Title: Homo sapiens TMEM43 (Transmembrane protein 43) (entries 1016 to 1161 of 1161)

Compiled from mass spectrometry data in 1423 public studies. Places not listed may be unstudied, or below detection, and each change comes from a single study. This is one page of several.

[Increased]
monocyte-derived myeloid cells from healthy human blood donors vs monocytes from healthy human blood donors | M2 macrophages vs monocytes | 1.6× (n=3)
human MDA-MB-231 breast cancer cells | palbociclib (7 days) vs DMSO, in serum-containing medium | 1.5× (n=2)
human MDA-MB-231 breast cancer cells | palbociclib (7 days) vs DMSO, serum-free medium for the last 24 h | 1.5× (n=3)
WHO grade I meningioma tumour tissue from patients | formalin-fixed paraffin-embedded vs fresh frozen preservation | 1.5× (n=8)
human MHH-ES-1 Ewing sarcoma cells with doxycycline-inducible EWSR1-FLI1 shRNA | doxycycline-induced EWSR1-FLI1 knockdown vs untreated | 2.2× (n=3)
naive T cells from human blood, rested in culture for 24 h | PS-341 (bortezomib, 24 h) vs untreated | 2.9× (n=3)
3D neural stem cell spheroids derived from human SBAD2 iPSCs by neural induction vs human SBAD2 induced pluripotent stem cells | day 21 neural stem cells vs day 0 iPSCs | 1.8× (n=5)
formalin-fixed paraffin-embedded pancreas tissue from people | pancreatic ductal adenocarcinoma vs normal | 2.4× (n=9)
pancreatic cells differentiated in vitro from human embryonic stem cell line HUES8 | day 59 duct-like organoids vs day 13 pancreatic progenitors | 1.6× (n=3)
human PaTu-8902 pancreatic cancer cells | 5 uM brequinar (7 days) vs DMSO | 1.3× (n=3)
human PaTu-8988T pancreatic cancer cells | 5 uM brequinar (24 h) vs DMSO | 1.4× (n=3)
human PC3 cells | compound T (48 h) vs DMSO | 1.7× (n=3)
human ReNcell neural stem cells differentiated into neurons | day 8 vs day 0 of neuronal induction, 2D culture | 1.7× (n=2)
human ReNcell neural stem cells differentiated into neurons | day 18 vs day 0 of neuronal induction, 2D culture | 1.8× (n=2)
human RPTEC/TERT1 renal proximal tubular epithelial cells | FLCN knockout vs FLCN wild-type | 1.7× (n=3)
human SH-SY5Y neuroblastoma cells | retinoic acid in 10% FBS for 6 days vs undifferentiated | 2.6× (n=3)
skin tape strips from adults with moderate-to-severe atopic dermatitis, abrocitinib arm | abrocitinib 4 weeks vs before treatment, lesional skin | 1.6× (n=11)
human SW1222 colorectal cancer cells | hypoxia vs normoxia, both at pH 6.4 | 1.9× (n=3)
human SW620 colorectal cancer cells | oxaliplatin vs untreated, both with scramble siRNA | 2.2× (n=3)
human SW620 colorectal cancer cells | oxaliplatin vs untreated, both with OGT knockdown | 1.7× (n=3)
PMA-differentiated human THP-1 macrophages vs human THP-1 cells | PMA-differentiated M0 macrophages vs undifferentiated THP-1 monocytes | 3.1× (n=3)
human U937 promonocytic cells | DON vs untreated | 1.8× (n=3)
human U937 promonocytic cells | DON plus prostratin vs untreated | 1.6× (n=3)
human WaGa Merkel cell carcinoma cells | TA shRNA knockdown vs no knockdown, both with doxycycline for 9 days | 1.5× (n=3)

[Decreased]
human A1847 ovarian cancer cells | dBET6-resistant vs parental | 1.7× (n=4)
primary B cells isolated from human peripheral blood and cultured | EBV infection (2 days) vs uninfected | 1.5× (n=3)
primary B cells isolated from human peripheral blood and cultured | EBV infection (4 days) vs uninfected | 2.6× (n=3)
primary B cells isolated from human peripheral blood and cultured | EBV infection (7 days) vs uninfected | 2.8× (n=3)
primary B cells isolated from human peripheral blood and cultured | EBV infection (14 days) vs uninfected | 2.5× (n=3)
primary B cells isolated from human peripheral blood and cultured | EBV infection (28 days) vs uninfected | 2.3× (n=3)
surgically resected breast tissue from patients with triple-negative breast cancer | triple-negative breast tumor vs matched adjacent non-tumor tissue | 1.7× (n=9)
human neural stem cells differentiated in culture for 14 days vs human neural stem cells in culture | 14 days of differentiation (PBS) vs undifferentiated | 1.7× (n=3)
pan-cytokeratin-positive keratinocytes laser-microdissected from FFPE skin biopsies of people | DRESS vs healthy skin | 1.9× (n=5)
pan-cytokeratin-positive keratinocytes laser-microdissected from FFPE skin biopsies of people | toxic epidermal necrolysis vs healthy skin | 1.6× (n=5)
esophageal epithelial biopsies from adults | eosinophilic esophagitis vs healthy control | 1.6× (n=10)
human HCT116 colorectal cancer cells | BRG1 knockout after 8 months vs early time point | 1.3× (n=2)
urea-soluble insoluble fraction of human HEK293 cells transfected with huntingtin exon 1 constructs | Httex1 72Q-GFP vs GFP alone | 2.8× (n=3)
human HT-29 colorectal adenocarcinoma cells | 25 µM mitragynine (24 h) vs DMSO vehicle | 1.6× (n=5)
human Huh7.5 hepatoma cells transduced with lentivirus | dengue virus 2 infection vs mock, in empty-vector control cells | 2.5× (n=5)
human induced pluripotent stem cells 201B7 vs human dermal fibroblasts HDF1388 in culture | iPSC 201B7 vs parental dermal fibroblasts | 4.7× (n=3)
infrarenal abdominal aorta tissue from human adults | aneurysm tissue without thrombus vs control aorta | 1.7× (n=5)
laser-microdissected inner epidermis (excluding stratum corneum) of human skin biopsies | lesional vs non-lesional skin of psoriasis patients | 2× (n=8)
laser-microdissected inner epidermis (excluding stratum corneum) of human skin biopsies | lesional psoriasis skin vs healthy control skin | 1.9× (n=8)
human jejunal enteroids derived from adult stem cells | basal-out suspension culture vs Matrigel culture, both in differentiation medium for 6 days | 1.6× (n=4)
human jejunal enteroids derived from adult stem cells | apical-out suspension culture vs Matrigel culture, both in differentiation medium for 6 days | 1.9× (n=4)
fresh-frozen tumour tissue from patients with liver or bile duct cancers | hepatocellular carcinoma vs intrahepatic cholangiocarcinoma on normal liver | 2.4× (n=6)
human LNCaP prostate cancer cells vs human RWPE-1 benign prostate epithelial cells | LNCaP prostate cancer cells vs benign RWPE-1 cells, both in MEM | 1.7× (n=3)
early-stage non-small cell lung cancer tumours | large cell neuroendocrine carcinoma vs adenocarcinoma | 1.3× (n=10)
human MDA-MB-231 breast cancer cells vs human MCF-10A breast epithelial cells | MDA-MB-231 triple-negative breast cancer cells vs non-tumorigenic MCF-10A cells | 3.3× (n=9)
primary human monocyte-derived macrophages differentiated in vitro from blood CD14+ monocytes | M2c (M-CSF, then IL-10) vs M1 (GM-CSF, then LPS and IFN-γ) | 2.1× (n=4)
human MRC-5 lung fibroblast cells | baicalein vs control, both stimulated with TGF-β1 | 1.5× (n=3)
human RD embryonal rhabdomyosarcoma cells | STAU1 knockdown vs control | 1.5× (n=3)
human RPE1 cells arrested in G1 with palbociclib | palbociclib alone (enlarged) vs palbociclib plus Torin1 for 6 days | 1.4× (n=3)
human RPE1 cells arrested in G1 with palbociclib | enlarged cells vs contact-inhibited cells, both in palbociclib for 6 days | 1.5× (n=3)
in vitro differentiated human SGBS adipocytes | 10 µM TBBPS vs DMSO (4 days) | 1.6× (n=4)
in vitro differentiated human SGBS adipocytes | rosiglitazone vs DMSO (8 days) | 1.7× (n=3)
in vitro differentiated human SGBS adipocytes | 10 µM TBBPS vs DMSO (8 days) | 2× (n=4)
in vitro differentiated human SGBS adipocytes | 10 µM TCBPS vs DMSO (8 days) | 1.8× (n=4)
sonicate fluid from arthroplasty components removed at revision surgery from people | periprosthetic joint infection vs non-infectious arthroplasty failure | 1.5× (n=24)

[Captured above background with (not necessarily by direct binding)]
anti-HA pull-downs from human A549 cells expressing HA-tagged viral proteins | HA-SARS-CoV-2 NSP6 pull-down vs control pull-down | 6.8× (n=4)
anti-HA pull-downs of ER-enriched post-mitochondrial fractions from human A549 cells | calnexin-HA pull-down vs untagged-cell pull-down, mock-infected | 4.2× (n=6)
anti-V5 pull-downs from human A549 cells expressing doxycycline-induced V5-tagged proteins | V5-FFAR2 pull-down vs V5-EGFP pull-down, both after IFNα | quantified only in FFAR2 IFN (n=3)
streptavidin pull-downs of biotinylated proteins from fixed human cultured cells | 45S rRNA FISH+ labeling vs control | 2.1× (n=3)
GFP pull-downs from human cultured epithelial cells | TXNDC15-GFP pull-down vs control IP | 260× (n=2)
neutravidin pull-downs of clicked probe-labeled proteins from human epithelial cancer cells | x-alk-IAA probe with UV vs DMSO vehicle | quantified only in x-alk-IAA UV (n=4)
neutravidin pull-downs of clicked probe-labeled proteins from human epithelial cancer cells | x-alk-IAA probe with UV vs without UV | quantified only in x-alk-IAA UV (n=4)
neutravidin pull-downs of clicked probe-labeled proteins from human epithelial cancer cells | x-alk-TA probe with UV vs without UV | 2.6× (n=4)
Sec61b pull-downs from human HEK293 cells | wild-type Sec61b pull-down vs control pull-down | quantified only in Sec61b WT (n=2)
Sec61b pull-downs from human HEK293 cells | wild-type Sec61b pull-down with ER stress-inducing drug vs control pull-down | quantified only in Sec61b WT + drug (n=2)
GFP-Trap pull-downs from doxycycline-induced human Flp-In T-REx 293 cells | GFP-FIP200 pull-down vs GFP alone, complete medium | 14× (n=3)
GFP-Trap pull-downs from doxycycline-induced human Flp-In T-REx 293 cells | GFP-FIP200 pull-down vs GFP alone, EBSS starvation for 2 h | 16× (n=3)
anti-HA pull-downs from human HEK293 cells | wild-type HA-N-MYC pull-down vs control pull-down | 2.1× (n=2)
Strep-Tactin pull-downs from human HEK293 Jump-In cells expressing Strep-HA tagged bait | SLC6A8 wild-type pull-down vs GFP alone | 49× (n=2)
StrepTactin pull-downs from doxycycline-induced human HEK 293 cells overexpressing a Strep-HA-tagged bait | SLC4A2 pull-down vs GFP alone | quantified only in SLC4A2 (n=2)
StrepTactin pull-downs from doxycycline-induced human HEK 293 cells overexpressing a Strep-HA-tagged bait | SLC4A4 pull-down vs GFP alone | quantified only in SLC4A4 (n=2)
streptavidin pull-downs of miniTurbo proximity labelling in human Flp-In T-REx 293 cells | RIPK2-miniTurbo pull-down vs GFP-miniTurbo, both DMSO | 2.2× (n=3)
human 293T cells expressing APEX2 alone or APEX2-tagged ER exit site components | APEX2-SEC12 vs APEX2 alone, in parental cells | quantified only in PAR SEC12 (n=4)
human 293T cells expressing APEX2 alone or APEX2-tagged ER exit site components | APEX2-SEC12 vs APEX2 alone, in TECPR2 mutant cells | quantified only in MUT SEC12 (n=4)
probe-labelled, click-enriched proteins from human HEK293T cells overexpressing ZDHHC15 | ZDHHC15(Y184G) vs wild-type ZDHHC15, both labelled with 20-cPr probe | quantified only in Y184G mutant (n=4)
probe-labelled, click-enriched proteins from human HEK293T cells overexpressing ZDHHC20 | ZDHHC20(Y181G) vs wild-type ZDHHC20, both labelled with 18-Bz probe | quantified only in Y181G mutant (n=4)
GFP-Trap pull-downs from human HEK293T cells transiently expressing split-Venus constructs | ARL6IP1 homodimer (V1-ARL6IP1/V2-ARL6IP1) pull-down vs Venus control | 71× (n=3)
GFP-Trap pull-downs from human HEK293T cells transiently expressing split-Venus constructs | ARL6IP1-FAM134B heterodimer (V1-ARL6IP1/V2-FAM134B) pull-down vs Venus control | 100× (n=3)
anti-GFP BiCAP pull-downs from human HEK293T cells co-expressing V1 and V2 constructs | FAM134B BiCAP pull-down vs control vector pull-down | 11× (n=3)
anti-GFP BiCAP pull-downs from human HEK293T cells co-expressing V1 and V2 constructs | FAM134B BiCAP pull-down vs control vector pull-down, both with Torin 1 | 15× (n=3)
Strep/FLAG-tag pull-downs from human HEK293T cells | IFT88 pull-down vs RAF1 control pull-down, in Cas9 control cells | 3.4× (n=4)
Strep/FLAG-tag pull-downs from human HEK293T cells | IFT88 pull-down vs RAF1 control pull-down, in TTC30A/B double knockout cells | 3.6× (n=4)
pull-downs of SFB-tagged proteins from human HEK293T cells | SFB-FAM134B pull-down vs SFB-empty pull-down, both with non-targeting siRNA | 44× (n=3)
Strep-Tactin pull-downs from human HEK293T cells transiently transfected with Strep/FLAG-tagged bait | TTC30A wild type pull-down vs RAF1 control pull-down | 4.3× (n=6)
Strep-Tactin pull-downs from human HEK293T cells transiently transfected with Strep/FLAG-tagged bait | TTC30B wild type pull-down vs RAF1 control pull-down | 3.5× (n=6)
anti-myc pull-downs from human HEK293T cells | EMC1-myc (Bpa variants) pull-down vs empty vector control | 9.2× (n=4)
streptavidin pull-downs of biotinylated proteins from live human HEK293T cells expressing APEX2 constructs | APEX2-lamin A fusion vs free APEX2 | 3.3× (n=4)
anti-His magnetic bead pull-downs from lysates of human Huh7 cells | His-VHHp62 pull-down vs beads without VHHp62 | 2.3× (n=3)
streptavidin pull-downs of newly synthesized extracellular matrix proteins from human NCI-H358 lung carcinoma cell tumoroids | Ac4GalNAz-labelled pull-down vs vehicle (DMSO) pull-down | quantified only in tumoroid Ac4GalNAz (n=4)
probe-labelled, click-enriched proteins from human PANC-1 cells overexpressing ZDHHC15 | ZDHHC15(Y184G) vs wild-type ZDHHC15, both labelled with 20-cPr probe | quantified only in Y184G mutant (n=4)
KMT2A-rearranged B-cell precursor acute lymphoblastic leukemia patient-derived xenograft cells isolated from spleens of NSG mice | surface biotinylation pull-down vs non-biotinylated control | quantified only in Biotinylated (n=11)
anti-HA pull-downs from human renal proximal tubule epithelial cells with CLCN5 deleted | HA-tagged wild-type ClC-5 pull-down vs control pull-down | 2.4× (n=3)
anti-HA pull-downs from human SH-SY5Y cells stably expressing HA-FLAG-tagged proteins | HA-FLAG-CCNF pull-down vs HA-FLAG-TBC1D7 pull-down | 36× (n=3)
streptavidin-enriched proteins from human SJSA-1 cells photo-crosslinked with clickable probes | probe 2 vs Navtemadlin alone without probe | quantified only in Probe 2 (n=4)
biotin-azide Neutravidin pull-downs of photo-crosslinked probe-labelled proteins from human SJSA-1 cells | OB-b3 probe (1 µM) vs null probe (20 µM) | 4.6× (n=4)
biotin-azide Neutravidin pull-downs of photo-crosslinked probe-labelled proteins from human SJSA-1 cells | OP-1 probe (10 µM) vs null probe (20 µM) | 2.4× (n=4)
biotin-azide Neutravidin pull-downs of photo-crosslinked probe-labelled proteins from human SJSA-1 cells | PP-2 probe (5 µM) vs null probe (20 µM) | 6.6× (n=4)
streptavidin-type (NeutrAvidin) enrichment of probe-labelled proteins from human SJSA-1 cells | OB-b3 probe vs parent compound OB-b alone | quantified only in probe (n=4)
biotin-neutravidin enrichments of photo-crosslinked, clicked proteins from human SJSA-1 osteosarcoma cells | probe PP-2 vs parent compound without probe | quantified only in probe (n=4)
BioID proximity-labelled proteins from human T-REx HEK293 cells | NS4B BioID vs negative control | 11× (n=4)
anti-GFP pull-downs from human U2OS cells | GFP-FAM134B pull-down vs GFP alone | 28× (n=3)
streptavidin pull-downs of biotinylated proteins from human umbilical vein endothelial cells (HUVEC) | Rab27a-APEX2 pull-down vs NES-APEX2 pull-down | 2.1× (n=3)
streptavidin pull-downs of biotinylated proteins from human umbilical vein endothelial cells (HUVEC) | Rab3b-APEX2 pull-down vs NES-APEX2 pull-down | 2.3× (n=3)

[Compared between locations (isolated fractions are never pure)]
Homo sapiens | embryonal carcinoma cells vs foreskin fibroblasts | 3.1× lower (n=3)
Homo sapiens extracellular vesicles | adipocyte-fraction EVs vs stromal vascular fraction EVs | 2.1× higher (n=11)
Homo sapiens | blood outgrowth endothelial cells vs umbilical vein endothelial cells, both untreated | 1.8× higher (n=3)
extracellular vesicles isolated by density gradient from postmortem brain tissue of individuals with Alzheimer's disease | density fraction 4 (endo-lysosomal-enriched EVs) vs fraction 1 (plasma membrane-enriched EVs) | 2.4× higher (n=8)
Homo sapiens | cancer-associated fibroblasts vs cancer cell lines | 2.4× higher (n=3)
Homo sapiens CD4+ T cells | membrane/organelle fraction vs cytosol, resting cells | 3.7× higher (n=3)
Homo sapiens | CD8+ T cells vs B cells | 1.6× higher (n=4)
cortical brain tissue of healthy adult humans | isolated cerebral vessels vs bulk cortical tissue | 10× higher (n=4)
Homo sapiens | embryonic stem cells vs foreskin fibroblasts | 6× lower (n=3)
laser-microdissected epithelial cells from human fallopian tube lesions and high-grade serous carcinoma | FOXJ1-positive vs FOXJ1-negative epithelium | 1.6× lower (n=25)
Homo sapiens | fibroblasts vs embryonic stem cells | 4.3× higher (n=3)
laser-capture microdissected formalin-fixed lung tissue from humans | fibroblastic foci vs IPF alveoli | 1.7× higher (n=12)
Homo sapiens | fibroblasts vs iPSCs | 4× higher (n=3)
Homo sapiens | foreskin fibroblasts vs H9 embryonic stem cells | 1.9× higher (n=3)
Homo sapiens | foreskin fibroblasts vs HS980 embryonic stem cells | 2× higher (n=3)
Homo sapiens foreskin fibroblasts | nuclear vs cytoplasmic fraction, mock-infected | 7.1× higher (n=3)
Homo sapiens plasma membrane | HBMEC/ciB vs hCMEC/D3 plasma membrane | 2.2× lower (n=3)
Homo sapiens HEK293F cells | nuclear fraction vs cytoplasmic fraction | 2× higher (n=4)
human HEK293T cells expressing cleavable epitope-tagged REEP5 | microsomes vs cell lysate | 2.3× higher (n=3)
human HEK293T cells expressing cleavable epitope-tagged SEC61b | microsomes vs cell lysate | 1.9× higher (n=3)
Homo sapiens | hepatic stellate cells vs hepatocytes | 17× higher (n=3)
Homo sapiens | Huh-7 Lunet hepatoma cells vs HEK293 cells | 1.5× higher (n=4)
Homo sapiens | HUVECs vs iPSCs | 2.7× higher (n=3)
Homo sapiens | liver sinusoidal endothelial cells vs hepatocytes | 6.5× higher (n=3)
Homo sapiens | low-density vs normal-density neutrophils, both from G-CSF-treated donors | 3× lower (n=6)
laser-microdissected formalin-fixed paraffin-embedded lung sections from people with idiopathic pulmonary fibrosis | blood vessels vs alveoli | 1.8× higher (n=3)
Homo sapiens | MCF-7 vs HEK293 cells | 1.7× higher (n=3)
extracellular vesicles from human MDA-MB-231 breast cancer cells | MoVes vs small EVs | 70× higher (n=3)
Homo sapiens | monocytes vs CD8+ T cells | 2× lower (n=4)
human neural stem cells | nucleus vs cytosol | 1.7× higher (n=4)
Homo sapiens | hSYN1::dTomato+ neurons vs SOX2::EGFP+ progenitors at day 120 | 1.4× higher (n=3)
Homo sapiens | PC3 vs 22RV1 cells, both vehicle controls in full medium | 1.9× higher (n=2)
Homo sapiens | SCC-25 cells vs HSC-6 cells | 1.7× higher (n=3)
Homo sapiens trophectoderm stem cells | extracellular vesicles vs whole cell lysate | 1.5× lower (n=6)

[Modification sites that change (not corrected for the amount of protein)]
S6 phosphorylation (Q9BTV4): human PANC-1 pancreatic carcinoma cells | vvDD-IL2 vaccinia virus infection vs mock | 2.8× higher (n=4)
S7 phosphorylation (Q9BTV4): human RPE1 epithelial cells | DYRK1B-SFB overexpression (doxycycline, 36 h) vs DYRK1B control line | 1.8× higher (n=2)
S9 phosphorylation (Q9BTV4): human RPE1 epithelial cells | DYRK1B-SFB overexpression (doxycycline, 36 h) vs DYRK1B control line | 3.6× higher (n=2)
S9 phosphorylation (Q9BTV4): human RPE-1 retinal pigment epithelial cells | DYRK1A(WT)-SFB overexpression vs parental | 1.5× lower (n=4)
S9 phosphorylation (Q9BTV4): human RPE-1 retinal pigment epithelial cells | kinase-dead DYRK1A(K188R)-SFB vs wild-type DYRK1A-SFB overexpression | 1.3× higher (n=4)